## Secreted proteins of Serendipita indica overexpressing the transcription factor SiROCX compared with wild type

SiROCX is a basidiomycete-specific transcription factor of the root endophyte Serendipita indica that is proposed to regulate carbohydrate-active enzymes used to remodel monocot host cell walls, particularly those acting on xylan and cellulose. A strain with inducible SiROCX overexpression and the wild type were grown in complete medium, and proteins secreted into the culture filtrate were compared.

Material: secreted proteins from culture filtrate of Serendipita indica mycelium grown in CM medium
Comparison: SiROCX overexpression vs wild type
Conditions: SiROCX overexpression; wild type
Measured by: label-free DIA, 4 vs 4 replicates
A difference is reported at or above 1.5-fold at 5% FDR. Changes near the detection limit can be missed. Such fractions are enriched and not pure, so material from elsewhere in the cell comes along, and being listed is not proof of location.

Of 422 proteins compared, 113 were higher and 84 lower in “SiROCX overexpression” than in “wild type”.

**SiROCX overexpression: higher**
PIIN_07895 (related to beta-mannanase): 3800x; PIIN_08402 (related to cel1 protein precursor): 300x; PIIN_01190 (probable cellulase precursor): 190x; PIIN_10657 (probable endo-beta-1,4-D-xylanase): 190x; PIIN_03039 (probable beta-D-glucoside glucohydrolase): 190x; PIIN_03994 (related to endo-1,4-beta-xylanase): 94x; PIIN_06127 (related to endoglucanase B): 94x; PIIN_06117 (related to endoglucanase B): 94x; PIIN_07208 (related to beta-mannanase): 92x; PIIN_02752 (probable cellulose 1,4-beta-cellobiosidase II precursor): 88x; PIIN_05125 (probable endoglucanase C): 87x; PIIN_06155 (related to family 61 endoglucanase): 81x; PIIN_09133 (hypothetical protein): 66x; PIIN_02099 (hypothetical protein): 65x; PIIN_09132 (hypothetical protein): 61x; PIIN_04637 (related to endoglucanase IV): 56x; PIIN_06405 (hypothetical protein): 52x; PIIN_08850 (related to ASD-1 rhamnogalacturonase B precursor): 52x; PIIN_00353 (probable cellulose 1,4-beta-cellobiosidase II precursor): 50x; PIIN_04364 (probable endo-1,4-beta-xylanase): 47x; PIIN_06118 (related to endoglucanase B): 44x; PIIN_06594 (related to cellulose 1,4-beta-cellobiosidase): 42x; PIIN_06350 (probable endo-1,4-beta-xylanase): 42x; PIIN_03738 (probable cellobiose dehydrogenase): 39x; PIIN_00621 (related to endo-polygalacturonase): 37x; PIIN_05057 (probable endo-1,4-beta-xylanase): 37x; PIIN_04706 (probable alpha-L-arabinofuranosidase precursor): 35x; PIIN_10600 (related to endoglucanase-Polyporus arcularius): 34x; PIIN_06360 (related to endo-1,4-beta-xylanase): 32x.
PIIN_06174 (hypothetical protein): 27x; PIIN_08707 (related to ceramidase): 26x; PIIN_03735 (probable cellobiose dehydrogenase): 25x; PIIN_08751 (probable cellulase precursor): 24x; PIIN_03995 (related to endo-1,4-beta-xylanase): 24x; PIIN_04707 (probable alpha-L-arabinofuranosidase precursor): 21x; PIIN_01478 (related to endoglucanase c): 21x; PIIN_07653 (hypothetical protein): 20x; PIIN_01084 (probable beta-galactosidase): 19x; PIIN_02069 (hypothetical protein): 19x; PIIN_09053 (related to deacetylase): 19x; PIIN_07331 (related to cellulose-binding GDSL lipase/acylhydrolase, putative-Aspergillus fumigatus): 17x; PIIN_01192 (probable cellulase precursor): 17x; PIIN_01805 (related to Glucose oxidase): 16x; PIIN_08669 (hypothetical protein): 16x; PIIN_06064 (probable acetylxylan esterase): 14x; PIIN_05519 (hypothetical protein): 14x; PIIN_07320 (hypothetical protein): 14x; PIIN_01083 (probable beta-galactosidase): 14x; PIIN_07522 (probable acetylxylan esterase): 14x; PIIN_03736 (probable acetylxylan esterase): 12x; PIIN_06296 (probable endoglucanase): 12x; PIIN_05427 (related to triacylglycerol lipase V precursor): 12x; PIIN_05886 (probable endo-1,4-beta-xylanase B precursor): 11x; PIIN_04747 (probable acetylxylan esterase precursor): 8.7x; PIIN_05969 (related to beta-mannanase): 8.5x; PIIN_05738 (related to Para-nitrobenzyl esterase): 8.1x; PIIN_00392 (related to beta-glucosidase): 7.8x; PIIN_09685 (related to endoglucanase I precursor): 7.6x.
PIIN_03542 (related to chitinase): 7.5x; PIIN_07075 (hypothetical protein): 7.3x; PIIN_04815 (related to Hsp90 co-chaperone Cdc37): 5.4x; PIIN_05281 (related to pathogenesis-related protein PR5K (thaumatin family)): 5.3x; PIIN_02170 (probable extracellular elastinolytic metalloproteinase precursor): 4.8x; PIIN_07261 (hypothetical protein): 4.8x; PIIN_01685 (probable Cytosol aminopeptidase): 4.3x; PIIN_04084 (hypothetical protein): 4.3x; PIIN_03660 (related to glycosyl hydrolase, putative-Aspergillus fumigatus): 4.2x; PIIN_04708 (probable alpha-L-arabinofuranosidase precursor): 3.8x; PIIN_04321 (probable pectin lyase precursor): 3.7x; PIIN_03928 (related to KRE6-beta-1,6-glucan synthetase): 3.4x; PIIN_06649 (related to triacylglycerol lipase II precursor): 3.2x; PIIN_00739 (probable cytochrome C): 3.1x; PIIN_01558 (probable EXG1-exo-beta-1,3-glucanase (I/II), major isoform): 3x; PIIN_03003 (hypothetical protein): 3x; PIIN_00195 (related to YSA1-sugar-nucleotide hydrolase): 2.9x; PIIN_08313 (probable acetylxylan esterase): 2.9x; PIIN_08266 (related to secreted protein-Streptomyces sviceus): 2.8x; PIIN_06561 (related to endo-1,3(4)-beta-glucanase): 2.8x; PIIN_09219 (related to endo-1,3(4)-beta-glucanase): 2.7x; PIIN_08836 (related to monophenol monooxygenase): 2.7x; PIIN_01141 (hypothetical protein): 2.6x; PIIN_02930 (probable glutamine-tRNA ligase): 2.6x; PIIN_04911 (related to glyoxaloxidase 2): 2.5x; PIIN_05468 (related to subtilisin-like serine protease): 2.4x; PIIN_09051 (probable extracellular elastinolytic metalloproteinase precursor): 2.3x; PIIN_02063 (probable rho GDP dissociation inhibitor): 2.3x; PIIN_11801 (related to triacylglycerol lipase V precursor): 2.3x.
PIIN_08512 (hypothetical protein): 2.3x; PIIN_07416 (related to beta-glucosidase): 2.3x; PIIN_00784 (probable nucleoside-diphosphate kinase): 2.2x; PIIN_07492 (related to PRB1-Protease B, vacuolar): 2.2x; PIIN_00316 (related to DTD1-D-Tyr-tRNA(Tyr) deacylase activity): 2.1x; PIIN_01198 (related to glycoside hydrolase family 16 protein-Laccaria bicolor): 2.1x; PIIN_06461 (hypothetical protein): 2.1x; PIIN_00446 (related to glyoxal oxidase precursor): 2.1x; PIIN_09834 (related to EXG1-exo-beta-1,3-glucanase (I/II), major isoform): 2x; PIIN_08005 (related to glutamate decarboxylase): 2x; PIIN_07043 (hypothetical protein): 1.9x; PIIN_04810 (related to flavin oxidoreductase): 1.9x; PIIN_05502 (related to alpha-galactosidase precursor): 1.9x; PIIN_05728 (probable Chitin deacetylase): 1.7x; PIIN_09211 (related to endo-beta-1,3-glucanase of the cell wall): 1.7x; PIIN_01375 (related to carbonic anhydrase): 1.6x.

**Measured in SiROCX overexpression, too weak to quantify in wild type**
PIIN_08199 (related to cellulose binding protein CEL1): 4/4 replicates; PIIN_05371 (probable EXG1-exo-beta-1,3-glucanase (I/II), major isoform): 4/4 replicates; PIIN_02110 (related to family 61 glucanase): 4/4 replicates; PIIN_07311 (hypothetical protein): 4/4 replicates; PIIN_07245 (hypothetical protein): 4/4 replicates; PIIN_00917 (related to beta-mannosidase): 4/4 replicates; PIIN_05074 (hypothetical protein): 4/4 replicates; PIIN_01487 (related to endoglucanase B): 4/4 replicates; PIIN_10163 (related to deacetylase): 4/4 replicates; PIIN_05889 (probable endo-1,4-beta-xylanase B precursor): 4/4 replicates.

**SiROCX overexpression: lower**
PIIN_07048 (related to endo-1,3(4)-beta-glucanase): 26x; PIIN_07562 (related to FAD binding domain protein-Neosartorya fischeri): 6.5x; PIIN_04487 (hypothetical protein): 5.7x; PIIN_07425 (hypothetical protein): 4.8x; PIIN_08262 (hypothetical protein): 3.9x; PIIN_01508 (probable glucan 1,3-beta-glucosidase): 3.8x; PIIN_05555 (related to cellulase-Streptomyces pristinaespiralis): 3.7x; PIIN_02169 (related to deacetylase): 3.6x; PIIN_03687 (hypothetical protein): 3.6x; PIIN_08668 (hypothetical protein): 3.5x; PIIN_09050 (probable extracellular elastinolytic metalloproteinase precursor): 3.4x; PIIN_10060 (related to trehalase precursor): 3.4x; PIIN_10082 (hypothetical protein): 3.2x; PIIN_02952 (related to metalloprotease MEP1): 3.1x; PIIN_04543 (hypothetical protein): 3.1x; PIIN_08982 (hypothetical protein): 3x; PIIN_09677 (hypothetical protein): 2.8x; PIIN_08263 (hypothetical protein): 2.8x; PIIN_01482 (probable superoxide dismutase): 2.7x; PIIN_04585 (related to GAS1-glycophospholipid-anchored surface glycoprotein): 2.7x; PIIN_06825 (related to glucuronyl hydrolase Fragment-Agaricus bisporus): 2.7x; PIIN_08292 (hypothetical protein): 2.6x; PIIN_02335 (hypothetical protein): 2.6x; PIIN_00797 (related to DAL1-Allantoinase): 2.6x; PIIN_09784 (hypothetical protein): 2.6x; PIIN_09383 (related to deuterolysin M35 metalloprotease-Laccaria bicolor): 2.6x; PIIN_10350 (hypothetical protein): 2.6x; PIIN_04273 (related to glycoside hydrolase family 71 protein-Laccaria bicolor): 2.6x; PIIN_05020 (hypothetical protein): 2.5x; PIIN_11407 (hypothetical protein): 2.5x.
PIIN_07640 (related to alpha-glucosidase b): 2.5x; PIIN_02410 (hypothetical protein): 2.5x; PIIN_03297 (hypothetical protein): 2.5x; PIIN_11737 (hypothetical protein): 2.4x; PIIN_02239 (probable subtilisin-like serine protease): 2.3x; PIIN_09220 (related to endo-1,3(4)-beta-glucanase): 2.3x; PIIN_05901 (hypothetical protein): 2.3x; PIIN_04842 (hypothetical protein): 2.3x; PIIN_10157 (hypothetical protein): 2.3x; PIIN_03339 (hypothetical protein): 2.3x; PIIN_03655 (related to deacetylase): 2.3x; PIIN_02172 (related to deacetylase): 2.2x; PIIN_06568 (related to pepsin precursor (aspartate protease)): 2.2x; PIIN_01854 (related to small G-protein Ras1): 2.2x; PIIN_02661 (hypothetical protein): 2.2x; PIIN_07285 (related to NCR1-transmembrane glycoprotein, involved in sphingolipid metabolism): 2.2x; PIIN_03526 (probable HHF1-histone H4): 2.2x; PIIN_10286 (related to beta-1,3 exoglucanase): 2.2x; PIIN_07634 (hypothetical protein): 2.2x; PIIN_04141 (hypothetical protein): 2.1x; PIIN_08245 (related to beta-fructofuranosidase-Phaffia rhodozyma): 2.1x; PIIN_09116 (probable glucan 1,4-alpha-glucosidase): 2.1x; PIIN_03467 (hypothetical protein): 2x; PIIN_06354 (hypothetical protein): 2x; PIIN_02492 (related to subtilisin-like serine protease): 2x; PIIN_06466 (probable mitochondrial porin): 1.9x; PIIN_07307 (related to C.elegans ZK688.3 protein and E.coli hpcEp): 1.9x; PIIN_01175 (hypothetical protein): 1.9x; PIIN_03211 (FGB1 fungal glucan binding 1): 1.9x; PIIN_07142 (related to deacetylase): 1.9x.
PIIN_04685 (related to aminopeptidase): 1.9x; PIIN_06498 (hypothetical protein): 1.9x; PIIN_07076 (hypothetical protein): 1.9x; PIIN_07548 (related to aspartic peptidase A1 Fragment-Laccaria bicolor): 1.8x; PIIN_02121 (related to putative secreted protein-Streptomyces avermitilis): 1.8x; PIIN_04021 (probable HTB2-histone H2B.2): 1.8x; PIIN_01237 (hypothetical protein): 1.8x; PIIN_08818 (probable LPD1-dihydrolipoamide dehydrogenase precursor): 1.8x; PIIN_08513 (hypothetical protein): 1.7x; PIIN_02864 (related to 6-hydroxy-D-nicotine oxidase): 1.7x; PIIN_03543 (probable endochitinase): 1.7x; PIIN_02388 (probable RPS18A-ribosomal protein S18.e.c4): 1.7x; PIIN_04572 (hypothetical protein): 1.7x; PIIN_09752 (hypothetical protein): 1.7x; PIIN_06517 (related to glyoxal oxidase precursor): 1.7x; PIIN_03013 (related to endo-1,3(4)-beta-glucanase): 1.7x; PIIN_05222 (hypothetical protein): 1.7x; PIIN_01737 (related to peptide-n4-(n-acetyl-beta-d-glucosaminyl) asparaginase amidase N): 1.6x; PIIN_01005 (related to 5-nucleotidase precursor): 1.6x; PIIN_06346 (hypothetical protein): 1.6x; PIIN_00217 (probable BMH1-14-3-3 protein epsilon): 1.6x; PIIN_01377 (related to serine protease): 1.5x; PIIN_04111 (probable beta-glucosidase): 1.5x; PIIN_05108 (hypothetical protein): 1.5x.

Proteins higher with SiROCX overexpression are dominated by plant cell wall-degrading enzymes: endoglucanases, cellobiohydrolases, endo-1,4-beta-xylanases, beta-mannanases, family 61 lytic polysaccharide monooxygenases, a cellobiose dehydrogenase, an arabinofuranosidase and pectinases. Lower proteins include an endo-1,3(4)-beta-glucanase, several proteases and hypothetical proteins, and the glucan-binding lectin FGB1. The comparison is against wild type rather than an uninduced transgenic strain, so effects of the inducer or transformation cannot be fully separated, and the largest folds reflect enzymes barely detected in wild type.